## Lipids detected in human first-trimester maternal plasma by negative-mode reversed-phase LC-MS (1 to 165 of 330)

Blood plasma was drawn from pregnant women in a Michigan mother–infant cohort during the first trimester. The lipids were profiled by untargeted reversed-phase liquid chromatography–mass spectrometry in negative ion mode. This mode favours anionic and acidic lipids such as free fatty acids, phosphatidylethanolamines and phosphatidylinositols, alongside phosphatidylcholines, sphingomyelins and ceramides.

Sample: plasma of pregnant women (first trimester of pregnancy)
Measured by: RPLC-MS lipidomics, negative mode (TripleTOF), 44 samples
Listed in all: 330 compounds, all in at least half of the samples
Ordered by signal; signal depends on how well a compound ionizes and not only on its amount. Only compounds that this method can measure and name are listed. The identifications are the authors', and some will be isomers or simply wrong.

FA 18:0
FA 16:0
FA 18:1
FA 18:2
PC 34:2
LPC 16:0
Cer 42:1;O2
PC 36:4
PC 36:3
PE 38:4
PE P-38:5
SM 34:1
PE 38:6
LPC 18:0
PE P-36:4
PC 38:4
PE P-38:4
PE 36:2
FA 20:0
PC 34:1
PE 36:4
Cer 41:1;O2
PC 36:2
PE 38:5
PC 38:6
PE P-38:6
Cer 42:2;O2
LPC 18:2
PE 36:3
SM 40:1
Arachidonic acid
Cer 40:1;O2
FAHFA 38:2
PE 34:2
SM 41:1
PE 40:6
LPC 18:1
SM 34:2
PC 38:3
PI 38:4
SM 32:1
PE P-36:3
PE P-40:6
SM 42:3
PC 38:5
PE P-36:2
PC 34:3
PI 38:3
SM 41:2
SM 40:2
Cer 43:1;O2
FAHFA 36:1
PC 36:1
PE P-34:2
PC 36:5
FA 22:0
FAHFA 34:2
PE P-38:3
SM 42:2
SM 42:1
PE 38:3
PE P-40:5
SM 33:1
FAHFA 36:3
SM 35:1
PE 36:1
PC 34:0
LPC 20:4
FA 20:1
PE 40:5
Cer 41:2;O2
PC 40:6
FA 20:2
SM 36:1
PE 40:7
PE P-40:4
SM 39:1
PC 32:1
PI 36:2
FA 24:0
PC 32:0
Cer 34:1;O2
SM 36:2
PE 36:5
FAHFA 40:3
Cer 40:0;O2
PC 32:2
PE 34:3
SM 38:1
Cer 39:1;O2
PE P-34:1
SM 34:0
PC 40:8
FA 24:1
Cer 40:2;O2
SM 40:0
PC 40:5
Cer 38:1;O2
LPE 18:0
PE P-36:1
FAHFA 38:3
LPE 18:2
FAHFA 38:4
PE P-37:4
PC P-38:4
LPE 18:1
PC P-36:4
GlcCer 40:1;O2
SM 43:2
SM 41:0
PC 30:0
LPC 20:3
LPE 20:4
PC 38:2
PC P-34:2
LPE 16:0
PC 37:4
Cer 36:1;O2
GlcCer 34:1;O2
FA 22:1
PC 40:4
PC 34:4
PC P-34:0
PC 38:7
LPE 22:6
PE P-36:5
SM 38:2
PC 33:2
PC 35:4
PE P-40:3
FAHFA 38:6
FAHFA 40:4
PC 35:2
PE P-38:2
Cer 42:0;O3
PE 40:4
SM 32:2
Cer 34:0;O2
PE 37:4
PI 40:5
PE P-39:6
PC P-42:4
LPC 22:6
PC P-36:2
PG 36:2
PE P-42:6
PC P-38:5
PC P-34:1
FAHFA 35:0
PI 36:4
PC 37:3
PI 36:3
PE 40:8
PC 40:7
PI 38:5
PE 38:2
PS 36:1
SM 41:3;O2
PE 35:2
PI 34:2
PC 36:6
SM 42:4
PE 39:6
SM 32:0
LPC 16:1

Saturated and monounsaturated free fatty acids (stearic, palmitic, oleic) and linoleic acid lead the list, as expected in negative mode, though free stearic and palmitic acid are also common background signals in LC-MS. Below them come the main plasma phospholipids, including PC 34:2, PC 36:4, PE 38:4 and the ether-linked PE P-38:5, plus lysophosphatidylcholines and sphingomyelin SM 34:1. Species are given as summed compositions, so each row can cover several fatty-acid combinations.